## FYVE, RhoGEF and PH domain containing 5 (Fgd5) in Rattus norvegicus

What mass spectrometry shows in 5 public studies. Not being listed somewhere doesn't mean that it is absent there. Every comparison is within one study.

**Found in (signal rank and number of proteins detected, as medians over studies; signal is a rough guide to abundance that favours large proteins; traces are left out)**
  glomerulus [#2500 of 6200 (1 study)]
  heart [#3000 of 6500 (2 studies, 2500 to 3600)]
  NR8383 cells [#3900 of 6000 (1 study)]

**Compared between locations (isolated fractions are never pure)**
  tubules vs glomeruli, after ex vivo perifusion, in Rattus norvegicus: 7.5× lower (n=3)

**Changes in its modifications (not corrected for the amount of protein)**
  S649 phosphorylation (F1LTE6): cyclosporine A (3 days) vs saline vehicle, in kidney of Wistar rats: 2.1× higher (n=4)